== Homo sapiens RC3H2 (Roquin-2) ==

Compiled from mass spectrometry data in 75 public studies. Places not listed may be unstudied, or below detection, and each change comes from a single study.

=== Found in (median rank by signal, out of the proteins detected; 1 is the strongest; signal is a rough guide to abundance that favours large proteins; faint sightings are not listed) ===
Ewing sarcoma cells; #2000 of 7300 (1 study)
fibroblasts (Homo sapiens with Murine respirovirus); #3300 of 7300 (1 study)
fibroblasts; #3300 of 7300 (1 study)
iPSC-derived neurons; #3400 of 6800 (2 studies, 2800 to 4000)
HT-29 cells; #3700 of 7500 (1 study)
T-REx-293 cells; #3800 of 7000 (2 studies, 1700 to 5900)
HEK293T cells; #4000 of 7600 (5 studies, 2900 to 5000)
colon cancer cells; #3800 of 6100 (1 study)
D283 Med cells; #4900 of 9600 (1 study)
dermal microvascular endothelial cells; #4000 of 6500 (1 study)
OCI-Ly1 cells; #4500 of 7900 (1 study)
cultured breast cell line; #4200 of 6900 (1 study)
PANC-1 cells; #4800 of 8600 (1 study)
HaCaT cells; #4800 of 8400 (1 study)
HaCaT cells (Homo sapiens with Human alphaherpesvirus 1); #4000 of 5800 (1 study)
COR-L24 cells; #4900 of 8500 (1 study)
K029A cells; #4300 of 6600 (1 study)
iPSC-derived astrocytes (Homo sapiens with JC polyomavirus); #4700 of 7600 (1 study)
SUM159PT cells; #4400 of 6400 (1 study)
intestinal organoid monolayers; #4400 of 6300 (1 study)
KBM-7 cells; #5000 of 7500 (1 study)
SH-SY5Y cells; #5400 of 8700 (3 studies, 5200 to 5700)
HEK293 cells; #5500 of 9000 (3 studies, 3300 to 6500)
Mast97 cells; #5400 of 8700 (1 study)
Jurkat cells; #5100 of 7700 (1 study)
MEL202 R625G-DEG cells; #5200 of 7900 (1 study)
RKO cells; #5100 of 7400 (1 study)
GAMG cells; #5100 of 7400 (1 study)
MAST109 cells; #5600 of 8700 (1 study)
SU.86.86 cells; #5400 of 7900 (1 study)
induced neurons; #5500 of 8100 (2 studies, 4400 to 6600)
HAP1 cells; #5500 of 8000 (4 studies, 4500 to 6200)
iPSC-derived neural cells; #5600 of 8300 (1 study)
HCT116 cells; #5900 of 9000 (3 studies, 4600 to 6700)
A375 cells; #6200 of 9000 (1 study)
Merkel cell carcinoma xenograft tumor (Homo sapiens with Mus musculus); #6900 of 11000 (1 study)
induced pluripotent stem cells; #6700 of 9600 (1 study)
MDA-MB-468 cells; #7200 of 11000 (1 study)

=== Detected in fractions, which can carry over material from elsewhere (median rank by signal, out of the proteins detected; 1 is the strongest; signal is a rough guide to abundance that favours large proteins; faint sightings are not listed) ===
LS1034 cells, culture medium; #1100 of 5700 (1 study)

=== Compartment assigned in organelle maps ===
high-density nucleosol, including ribosome; HCC827 cells, MCF7 cells, NCI-H322 cells, U251 cells

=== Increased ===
TGS1 knockdown vs control shRNA — human acute myeloid leukaemia cells — 1.7x (n=3)
Ngn2-induced neurons (18 days) vs hiPSCs — human hiPSC-derived Ngn2-induced neurons vs human hiPSCs — 4.9x (n=2)
day 6 vs day 0 of neuronal differentiation — H9 human embryonic stem cells differentiating into induced neurons by NGN2 induction — 1.3x (n=2)
day 8 vs day 0 of neuronal differentiation — H9 human embryonic stem cells differentiating into induced neurons by NGN2 induction — 1.8x (n=2)
day 10 vs day 0 of neuronal differentiation — H9 human embryonic stem cells differentiating into induced neurons by NGN2 induction — 1.9x (n=2)
day 12 vs day 0 of neuronal differentiation — H9 human embryonic stem cells differentiating into induced neurons by NGN2 induction — 1.7x (n=2)
day 7 of neuronal induction vs undifferentiated iPSCs — human iPSC-derived cells carrying doxycycline-inducible NGN2, cultured feeder-free — 3x (n=3)
day 14 of neuronal induction vs undifferentiated iPSCs — human iPSC-derived cells carrying doxycycline-inducible NGN2, cultured feeder-free — 2.5x (n=3)
passage 0 vs day 17 of differentiation — human induced pluripotent stem cells differentiated into keratinocytes in culture — 1.6x (n=5)
day 3 of neuronal differentiation vs undifferentiated iPSCs — human KOLF2.1J iPSCs differentiated into neurons in culture — 2.1x (n=5)
day 10 of neuronal differentiation vs undifferentiated iPSCs — human KOLF2.1J iPSCs differentiated into neurons in culture — 3.4x (n=5)
day 14 of neuronal differentiation vs undifferentiated iPSCs — human KOLF2.1J iPSCs differentiated into neurons in culture — 2.4x (n=5)
day 21 of neuronal differentiation vs undifferentiated iPSCs — human KOLF2.1J iPSCs differentiated into neurons in culture — 2.2x (n=5)

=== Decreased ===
YRDC knockdown vs control knockdown, both in high threonine medium — human GSC456 glioblastoma stem cells — 1.3x (n=4)
doxycycline-induced SPG7 E409Q vs uninduced (DMSO) — human HEK cells with inducible His-tagged SPG7 — 1.6x (n=5)
NDUFB10 knockout vs wild type — human HEK293T cells — quantified only in wild type (n=3)
PHD2 and GSTP1 double knockout vs control — human HT29 colorectal cancer cells — quantified only in Control (n=3)
replicative senescent vs proliferative, both ATP-supplemented — NP-40-insoluble fraction of human IMR90 lung fibroblasts — 1.5x (n=4)
H1N1 (MOI 5, 48 h) vs mock infection — human iPSC-derived (KOLF2.1J) neurons differentiated for 21 days — 1.6x (n=3)
HSV-1 (MOI 1, 5 days) vs mock infection — human iPSC-derived (KOLF2.1J) neurons differentiated for 21 days — quantified only in mock 5 d (n=3)
compound T (48 h) vs DMSO — human LNCaP cells — 1.7x (n=3)
tamoxifen-resistant (TAMR) vs parental, both serum-starved and unstimulated — human MCF7 breast cancer cells — 2.2x (n=3)
DOT1L inhibitor plus EZH2 inhibitor vs DMSO — human OCI-Ly18 diffuse large B cell lymphoma cells — 1.8x (n=4)
ZNF217 knockout vs wild type — human RC-K8 lymphoma cell clones — 1.3x (n=4)
day 18 vs day 0 of neuronal induction, 2D culture — human ReNcell neural stem cells differentiated into neurons — 1.7x (n=2)
12 h after enzymatic dissociation vs undissociated monolayer — human induced pluripotent stem cell-derived retinal pigment epithelium monolayers — 2.7x (n=3)
differentiation for 10 days vs undifferentiated, wild type — human SH-SY5Y neuroblastoma cells — 1.9x (n=3)

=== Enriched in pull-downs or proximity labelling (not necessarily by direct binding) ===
BirA-ADAR1 p150 vs BirA-GFP, both interferon alpha 2a treated — BioID proximity-labeling pull-downs from human Flp-In T-REx 293 cells — quantified only in p150 IFN (n=3)
BirA-ADAR1 p150 vs BirA-GFP, both poly(I:C) treated — BioID proximity-labeling pull-downs from human Flp-In T-REx 293 cells — 3.3x (n=3)
BirA-ADAR1 p150 EAA mutant vs BirA-GFP, both interferon alpha 2a treated — BioID proximity-labeling pull-downs from human Flp-In T-REx 293 cells — quantified only in p150 EAA IFN (n=3)
BirA-ADAR1 p150 EAA mutant vs BirA-GFP, both poly(I:C) treated — BioID proximity-labeling pull-downs from human Flp-In T-REx 293 cells — 2.9x (n=3)
RNA1.2 sense probe vs antisense probe — lncRNA RAP-MS pull-downs from human foreskin fibroblasts lytically infected with HCMV Toledo — quantified only in RNA1.2 sense (n=2)
RNA4.9 sense probe vs antisense probe — lncRNA RAP-MS pull-downs from human foreskin fibroblasts lytically infected with HCMV Toledo — quantified only in RNA4.9 sense (n=2)
wild-type TTP-APEX2 pull-down vs GFP-APEX2 pull-down — streptavidin pull-downs of APEX2-labelled proteins from human HEK293 cells expressing APEX2-fused constructs — 2.4x (n=3)
GlcNAz labeling vs no GlcNAz — GlcNAz click-chemistry pull-downs from human HEK293T cells — 7.1x (n=3)
wild-type TTP-APEX2 pull-down vs GFP-APEX2 control — streptavidin pull-downs of APEX2-labelled proteins from doxycycline-induced human HEK293T cells expressing APEX2 fusion constructs — 4.3x (n=3)
Ac4GalNAz-labelled pull-down vs vehicle (DMSO) pull-down — streptavidin pull-downs of newly synthesized extracellular matrix proteins from human NCI-H358 lung carcinoma cells grown in decellularized rat lung scaffolds — quantified only in scaffold Ac4GalNAz (n=3)
Ac4GalNAz-labelled pull-down vs vehicle (DMSO) pull-down — streptavidin pull-downs of newly synthesized extracellular matrix proteins from human NCI-H358 lung carcinoma cell tumoroids — quantified only in tumoroid Ac4GalNAz (n=4)
MX2-TurboID fusion vs TurboID released from MX2 (T2A control), no interferon — streptavidin pull-downs of biotinylated proteins from human U87-MG cells expressing doxycycline-induced MX2 constructs with TurboID — 2.9x (n=4)
MX2-TurboID fusion vs TurboID released from MX2 (T2A control), both infected with HSV-1 — streptavidin pull-downs of biotinylated proteins from human U87-MG cells expressing doxycycline-induced MX2 constructs with TurboID — 4.3x (n=4)

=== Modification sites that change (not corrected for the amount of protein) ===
S1017 phosphorylation (Q9HBD1): okadaic acid vs untreated — human retinal pigment epithelial cells — 1.7x higher (n=3)
S1017 phosphorylation (Q9HBD1): DYRK1A(WT)-SFB overexpression vs parental — human RPE-1 retinal pigment epithelial cells — 1.5x higher (n=4)
S1017 phosphorylation (Q9HBD1): kinase-dead DYRK1A(K188R)-SFB vs wild-type DYRK1A-SFB overexpression — human RPE-1 retinal pigment epithelial cells — 1.4x lower (n=4)
S1119 phosphorylation (Q9HBD1): 30 min anti-IgM stimulation vs unstimulated, both with DMSO solvent — human BL-2 Burkitt lymphoma cells — 2.6x higher (n=2)
S1119 phosphorylation (Q9HBD1): 10% serum (10 min) vs untreated — human HaCaT cells — 2.1x higher (n=4)
S1119 phosphorylation (Q9HBD1): glucagon vs vehicle — human hepatocellular carcinoma cells, phosphopeptide-enriched — 4.2x higher (n=4)
S1119 phosphorylation (Q9HBD1): cisplatin for 24 h vs untreated, V5-CT45 cells — human OVCAR5 ovarian cancer cells — 2.5x lower (n=4)
S1119 phosphorylation (Q9HBD1): USP7 inhibitor (2 h) vs untreated — human retinal pigment epithelial cells — 1.3x higher (n=3)
S1119 phosphorylation (Q9HBD1): okadaic acid vs untreated — human retinal pigment epithelial cells — 1.4x higher (n=3)
S1119 phosphorylation (Q9HBD1): additional 10% serum (10 min) vs untreated — human SU-DHL-4 cells — 5.6x higher (n=4)
S716 phosphorylation (Q9HBD1): 10% serum (10 min) vs untreated — human ML-1 cells — 4.8x higher (n=4)
S803 phosphorylation (Q9HBD1): 10% serum (10 min) vs untreated — human HaCaT cells — 93x lower (n=4)
S808 phosphorylation (Q9HBD1): 10% serum (10 min) vs untreated — human BT-474 cells — 1.7x higher (n=4)
S808 phosphorylation (Q9HBD1): 10% serum (10 min) vs untreated — human DLD-1 cells — 1.8x higher (n=4)
S808 phosphorylation (Q9HBD1): 10% serum (10 min) vs untreated — human HepG2 cells — 1.7x higher (n=4)
S808 phosphorylation (Q9HBD1): kinase-dead DYRK1A(K188R)-SFB vs wild-type DYRK1A-SFB overexpression — human RPE-1 retinal pigment epithelial cells — 1.4x higher (n=4)
S808 phosphorylation (Q9HBD1): trametinib (1 µM, 2 h) vs DMSO — human WM239a melanoma cells stably expressing BRAF V600E — 5.4x lower (n=4)
S982 phosphorylation (Q9HBD1): 10% serum (10 min) vs untreated — human BT-474 cells — 8.5x lower (n=4)
S982 phosphorylation (Q9HBD1): 10% serum (10 min) vs untreated — human cardiac myocytes (HCM) in culture — 1.6x lower (n=4)
S982 phosphorylation (Q9HBD1): cisplatin for 24 h vs untreated, V5-CT45 cells — human OVCAR5 ovarian cancer cells — 1.9x lower (n=4)
S983 phosphorylation (Q9HBD1): 10% serum (10 min) vs untreated — human ML-1 cells — 4.5x lower (n=4)
S983 phosphorylation (Q9HBD1): cisplatin for 24 h vs untreated, V5-CT45 cells — human OVCAR5 ovarian cancer cells — 1.9x lower (n=4)
T805 phosphorylation (Q9HBD1): 10% serum (10 min) vs untreated — human cardiac myocytes (HCM) in culture — 2.9x lower (n=4)
T805 phosphorylation (Q9HBD1): 10% serum (10 min) vs untreated — human DLD-1 cells — 2.1x lower (n=4)
T805 phosphorylation (Q9HBD1): 10% serum (10 min) vs untreated — human ML-1 cells — 1.9x lower (n=4)
T984 phosphorylation (Q9HBD1): 10% serum (10 min) vs untreated — human DLD-1 cells — 14x higher (n=4)
Y742 phosphorylation (Q9HBD1): 10% serum (10 min) vs untreated — human ML-1 cells — 8.5x higher (n=4)